## 13-HpODE

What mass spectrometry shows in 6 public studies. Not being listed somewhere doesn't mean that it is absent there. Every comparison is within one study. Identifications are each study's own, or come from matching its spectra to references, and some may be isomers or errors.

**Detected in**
son bulb (Corydalis yanhusuo) [1 study]
head (Drosophila melanogaster) [1 study]
amniotic fluid (Homo sapiens) [1 study]
blood plasma (Homo sapiens) [1 study]
gastrocnemius muscle (Rattus norvegicus) [1 study]
heart (Rattus norvegicus) [1 study]
kidney (Rattus norvegicus) [1 study]
lung (Rattus norvegicus) [1 study]
brown adipose tissue (Rattus norvegicus) [1 study]
white adipose tissue (Rattus norvegicus) [1 study]
stool culture (microbial community) [1 study]

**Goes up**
maturity period vs expansion period, in mother bulbs of field-grown Corydalis yanhusuo: 21-fold (n=3)

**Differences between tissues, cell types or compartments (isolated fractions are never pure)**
son bulb vs mother bulb, expansion period, in Corydalis yanhusuo: 37-fold higher (n=3)